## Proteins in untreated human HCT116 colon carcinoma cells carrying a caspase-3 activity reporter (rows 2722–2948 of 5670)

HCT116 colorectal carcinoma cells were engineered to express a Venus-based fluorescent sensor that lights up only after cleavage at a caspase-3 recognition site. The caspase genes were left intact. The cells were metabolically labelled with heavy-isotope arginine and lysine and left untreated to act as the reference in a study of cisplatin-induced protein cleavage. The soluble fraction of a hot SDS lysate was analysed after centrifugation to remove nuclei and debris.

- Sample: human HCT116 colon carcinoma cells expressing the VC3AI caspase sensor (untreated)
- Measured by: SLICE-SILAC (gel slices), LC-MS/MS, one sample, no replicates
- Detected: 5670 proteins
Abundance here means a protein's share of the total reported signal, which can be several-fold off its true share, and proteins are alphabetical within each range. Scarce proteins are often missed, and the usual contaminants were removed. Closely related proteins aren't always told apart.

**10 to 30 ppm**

| Gene | Name |
| --- | --- |
| ABCB10 | ATP-binding cassette sub-family B member 10, mitochondrial |
| ABRAXAS2 | BRISC complex subunit Abraxas 2 |
| ABT1 | Activator of basal transcription 1 |
| ADPGK | ADP-dependent glucokinase |
| AFG2A | ATPase family gene 2 protein homolog A |
| AGO2 | Protein argonaute-2 |
| ALDH6A1 | Methylmalonate-semialdehyde/malonate-semialdehyde dehydrogenase [acylating], mitochondrial |
| ANKMY2 | Ankyrin repeat and MYND domain-containing protein 2 |
| ANLN | Anillin |
| AP1S1 | AP-1 complex subunit sigma-1A |
| APOO | MICOS complex subunit MIC26 |
| ARMC1 | Armadillo repeat-containing protein 1 |
| ARMC6 | Armadillo repeat-containing protein 6 |
| ATG16L1 | Autophagy-related protein 16-1 |
| ATG4B | Cysteine protease ATG4B |
| ATOX1 | Copper transport protein ATOX1 |
| ATP6AP2 | Renin receptor |
| ATRX | Transcriptional regulator ATRX |
| BCAT2 | Branched-chain-amino-acid aminotransferase, mitochondrial |
| BCL10 | B-cell lymphoma/leukemia 10 |
| BCS1L | Mitochondrial chaperone BCS1 |
| C12orf57 | Protein C10 |
| C8orf33 | UPF0488 protein C8orf33 |
| CARHSP1 | Calcium-regulated heat-stable protein 1 |
| CASP7 | Caspase-7 |
| CBX8 | Chromobox protein homolog 8 |
| CC2D1A | Coiled-coil and C2 domain-containing protein 1A |
| CCDC43 | Coiled-coil domain-containing protein 43 |
| CDH1 | Cadherin-1 |
| CDK4 | Cyclin-dependent kinase 4 |
| CERS2 | Ceramide synthase 2 |
| CERT1 | Ceramide transfer protein |
| CHAF1B | Chromatin assembly factor 1 subunit B |
| CIAO2B | Cytosolic iron-sulfur assembly component 2B |
| COG3 | Conserved oligomeric Golgi complex subunit 3 |
| COG4 | Conserved oligomeric Golgi complex subunit 4 |
| COG7 | Conserved oligomeric Golgi complex subunit 7 |
| COG8 | Conserved oligomeric Golgi complex subunit 8 |
| COX20 | Cytochrome c oxidase assembly protein COX20, mitochondrial |
| COX7A2L | Cytochrome c oxidase subunit 7A2-like, mitochondrial |
| CPD | Carboxypeptidase D |
| CREB1/ATF1 | Cyclic AMP-responsive element-binding protein 1 |
| CTSC | Dipeptidyl peptidase 1 |
| CYB5R2 | NADH-cytochrome b5 reductase 2 |
| CZIB | CXXC motif containing zinc binding protein |
| DBT | Lipoamide acyltransferase component of branched-chain alpha-keto acid dehydrogenase complex, mitochondrial |
| DDX49 | Probable ATP-dependent RNA helicase DDX49 |
| DDX50 | ATP-dependent RNA helicase DDX50 |
| DGKA | Diacylglycerol kinase alpha |
| DHFR | Dihydrofolate reductase |
| DNAJA3 | DnaJ homolog subfamily A member 3, mitochondrial |
| DNAJB6 | DnaJ homolog subfamily B member 6 |
| DNAJC10 | DnaJ homolog subfamily C member 10 |
| DNAJC19 | Mitochondrial import inner membrane translocase subunit TIM14 |
| DTD1 | D-aminoacyl-tRNA deacylase 1 |
| EDRF1 | Erythroid differentiation-related factor 1 |
| EHBP1L1 | EH domain-binding protein 1-like protein 1 |
| EIF2AK4 | eIF-2-alpha kinase GCN2 |
| ELMO3 | Engulfment and cell motility protein 3 |
| ENDOD1 | Endonuclease domain-containing 1 protein |
| ERBIN | Erbin |
| FAM136A | Protein FAM136A |
| FBXO6 | F-box only protein 6 |
| FGFR1OP2 | FGFR1 oncogene partner 2 |
| FMC1 | Protein FMC1 homolog |
| FOCAD | Focadhesin |
| FRG1 | Protein FRG1 |
| GID8 | Glucose-induced degradation protein 8 homolog |
| GOLGA5 | Golgin subfamily A member 5 |
| GOLM1 | Golgi membrane protein 1 |
| GPN1 | GPN-loop GTPase 1 |
| GTF2E2 | Transcription initiation factor IIE subunit beta |
| HDDC2 | 5'-deoxynucleotidase HDDC2 |
| HDHD3 | Haloacid dehalogenase-like hydrolase domain-containing protein 3 |
| HEXA | Beta-hexosaminidase subunit alpha |
| HM13 | Signal peptide peptidase |
| HOOK1 | Protein Hook homolog 1 |
| IER3IP1 | Immediate early response 3-interacting protein 1 |
| INF2 | Inverted formin-2 |
| IRGQ | Immunity-related GTPase family Q protein |
| ISCU | Iron-sulfur cluster assembly enzyme ISCU |
| KGD4 | Alpha-ketoglutarate dehydrogenase component 4 |
| KIAA1671 | Uncharacterized protein KIAA1671 |
| KIF21A | Kinesin-like protein KIF21A |
| KIF2C | Kinesin-like protein KIF2C |
| LANCL2 | LanC-like protein 2 |
| LLPH | Protein LLP homolog |
| LPP | Lipoma-preferred partner |
| LRRC40 | Leucine-rich repeat-containing protein 40 |
| LTV1 | Protein LTV1 homolog |
| LYRM4 | LYR motif-containing protein 4 |
| LZTFL1 | Leucine zipper transcription factor-like protein 1 |
| MAD1L1 | Mitotic spindle assembly checkpoint protein MAD1 |
| MAOB | Amine oxidase [flavin-containing] B |
| MAP1LC3B/MAP1LC3B2/MAP1LC3A | Microtubule-associated protein 1 light chain 3 beta |
| MEMO1 | Protein MEMO1 |
| MMUT | Methylmalonyl-CoA mutase, mitochondrial |
| MRPL16 | Large ribosomal subunit protein uL16m |
| MRPL17 | Large ribosomal subunit protein bL17m |
| MRPL4 | Large ribosomal subunit protein uL4m |
| MRPL41 | Large ribosomal subunit protein mL41 |
| MRPL47 | Large ribosomal subunit protein uL29m |
| MRPL9 | Large ribosomal subunit protein bL9m |
| MRPS31 | Small ribosomal subunit protein mS31 |
| MRPS35 | Small ribosomal subunit protein mS35 |
| MT-ATP8 | ATP synthase F(0) complex subunit 8 |
| NCSTN | Nicastrin |
| NDUFS8 | NADH dehydrogenase [ubiquinone] iron-sulfur protein 8, mitochondrial |
| NEFM/INA/NEFL | Neurofilament medium polypeptide |
| NIPSNAP3A | Protein NipSnap homolog 3A |
| NIT1 | Deaminated glutathione amidase |
| NUBP1 | Cytosolic Fe-S cluster assembly factor NUBP1 |
| NUFIP2 | FMR1-interacting protein NUFIP2 |
| NUP35 | Nucleoporin NUP35 |
| ORC3 | Origin recognition complex subunit 3 |
| OTUD4 | OTU domain-containing protein 4 |
| P4HA2 | Prolyl 4-hydroxylase subunit alpha-2 |
| PBRM1 | Protein polybromo-1 |
| PBXIP1 | Pre-B-cell leukemia transcription factor-interacting protein 1 |
| PCYT1A | Choline-phosphate cytidylyltransferase A |
| PEF1 | Peflin |
| PHF3 | PHD finger protein 3 |
| PHIP | PH-interacting protein |
| PIGT | GPI-anchor transamidase component PIGT |
| PIK3C2A | Phosphatidylinositol 4-phosphate 3-kinase C2 domain-containing subunit alpha |
| PIK3R2 | Phosphatidylinositol 3-kinase regulatory subunit beta |
| PIP4K2A | Phosphatidylinositol 5-phosphate 4-kinase type-2 alpha |
| PLCG2 | 1-phosphatidylinositol 4,5-bisphosphate phosphodiesterase gamma-2 |
| PLP2 | Proteolipid protein 2 |
| PMVK | Phosphomevalonate kinase |
| POLR1D | DNA-directed RNA polymerases I and III subunit RPAC2 |
| PON2 | Serum paraoxonase/arylesterase 2 |
| POP5 | Ribonuclease P/MRP protein subunit POP5 |
| PPP1R2/PPP1R2B | Protein phosphatase inhibitor 2 |
| PPP6R1 | Serine/threonine-protein phosphatase 6 regulatory subunit 1 |
| PRCP | Lysosomal Pro-X carboxypeptidase |
| PRMT3 | Protein arginine N-methyltransferase 3 |
| PRORP | Mitochondrial ribonuclease P catalytic subunit |
| PRPF38A | Pre-mRNA-splicing factor 38A |
| PTBP3 | Polypyrimidine tract-binding protein 3 |
| PTER | N-acetyltaurine hydrolase |
| PTP4A2 | Protein tyrosine phosphatase type IVA 2 |
| PTPN2 | Tyrosine-protein phosphatase non-receptor type 2 |
| PTPN9 | Tyrosine-protein phosphatase non-receptor type 9 |
| PTRHD1 | Putative peptidyl-tRNA hydrolase PTRHD1 |
| PURA | Transcriptional activator protein Pur-alpha |
| QRICH1 | Transcriptional regulator QRICH1 |
| RAB6D/RAB6C | Ras-related protein Rab-6D |
| RAC2 | Ras-related C3 botulinum toxin substrate 2 |
| RAE1 | mRNA export factor RAE1 |
| RAI14 | Ankycorbin |
| RBM42 | RNA-binding protein 42 |
| RBM6 | RNA-binding protein 6 |
| RHOT1 | Mitochondrial Rho GTPase 1 |
| RMC1 | Regulator of MON1-CCZ1 complex |
| RNASEH2B | Ribonuclease H2 subunit B |
| RNF114 | E3 ubiquitin-protein ligase RNF114 |
| RNGTT | mRNA-capping enzyme |
| RPF1 | Ribosome production factor 1 |
| RPP38 | Ribonuclease P protein subunit p38 |
| RRP7A | Ribosomal RNA-processing protein 7 homolog A |
| RSF1 | Remodeling and spacing factor 1 |
| SAAL1 | Protein SAAL1 |
| SAP30BP | SAP30-binding protein |
| SCAF11 | Protein SCAF11 |
| SCAMP2 | Secretory carrier-associated membrane protein 2 |
| SCO2 | Protein SCO2 homolog, mitochondrial |
| SCPEP1 | Retinoid-inducible serine carboxypeptidase |
| SDHD | Succinate dehydrogenase [ubiquinone] cytochrome b small subunit, mitochondrial |
| SEC24A | Protein transport protein Sec24A |
| SEC62 | Translocation protein SEC62 |
| SEC63 | Translocation protein SEC63 homolog |
| SELENOF | Selenoprotein F |
| SEPHS1 | Selenide, water dikinase 1 |
| SETD7 | Histone-lysine N-methyltransferase SETD7 |
| SH3GLB2 | Endophilin-B2 |
| SH3PXD2B | SH3 and PX domain-containing protein 2B |
| SHROOM3 | Protein Shroom3 |
| SLC25A10 | Mitochondrial dicarboxylate carrier |
| SLX9 | Ribosome biogenesis protein SLX9 homolog |
| SMAD4 | Mothers against decapentaplegic homolog 4 |
| SMG8 | Nonsense-mediated mRNA decay factor SMG8 |
| SNAPIN | SNARE-associated protein Snapin |
| SNRPC | U1 small nuclear ribonucleoprotein C |
| SNX4 | Sorting nexin-4 |
| SPATS2 | Spermatogenesis-associated serine-rich protein 2 |
| SPECC1L | Cytospin-A |
| SRP19 | Signal recognition particle 19 kDa protein |
| STARD10 | START domain-containing protein 10 |
| STK38L | Serine/threonine-protein kinase 38-like |
| SUGP1 | SURP and G-patch domain-containing protein 1 |
| SURF4 | Surfeit locus protein 4 |
| SUZ12 | Polycomb protein SUZ12 |
| SYPL1 | Synaptophysin-like protein 1 |
| TAB1 | TGF-beta-activated kinase 1 and MAP3K7-binding protein 1 |
| THOC3 | THO complex subunit 3 |
| TIMM21 | Mitochondrial import inner membrane translocase subunit Tim21 |
| TMED5 | Transmembrane emp24 domain-containing protein 5 |
| TMEM126A | Transmembrane protein 126A |
| TOP2B | DNA topoisomerase 2-beta |
| TOX4 | TOX high mobility group box family member 4 |
| TPD52L1 | Tumor protein D53 |
| TPX2 | Targeting protein for Xklp2 |
| TRIP11 | Thyroid receptor-interacting protein 11 |
| TRIP4 | Activating signal cointegrator 1 |
| TTC9C | Tetratricopeptide repeat protein 9C |
| TUBGCP2 | Gamma-tubulin complex component 2 |
| TUBGCP3 | Gamma-tubulin complex component 3 |
| UBE4B | Ubiquitin conjugation factor E4 B |
| UBR2 | E3 ubiquitin-protein ligase UBR2 |
| UBXN1 | UBX domain-containing protein 1 |
| UFSP2 | Ufm1-specific protease 2 |
| USP19 | Ubiquitin carboxyl-terminal hydrolase 19 |
| USP47 | Ubiquitin carboxyl-terminal hydrolase 47 |
| USP48 | Ubiquitin carboxyl-terminal hydrolase 48 |
| USP8 | Ubiquitin carboxyl-terminal hydrolase 8 |
| VAC14 | Protein VAC14 homolog |
| VPS16 | Vacuolar protein sorting-associated protein 16 homolog |
| VPS18 | Vacuolar protein sorting-associated protein 18 homolog |
| VPS36 | Vacuolar protein-sorting-associated protein 36 |
| WASF2 | Actin-binding protein WASF2 |
| WDHD1 | WD repeat and HMG-box DNA-binding protein 1 |
| WDR48 | WD repeat-containing protein 48 |
| WRNIP1 | ATPase WRNIP1 |
| XPC | DNA repair protein complementing XP-C cells |
| ZC3H18 | Zinc finger CCCH domain-containing protein 18 |
| ZMAT2 | Zinc finger matrin-type protein 2 |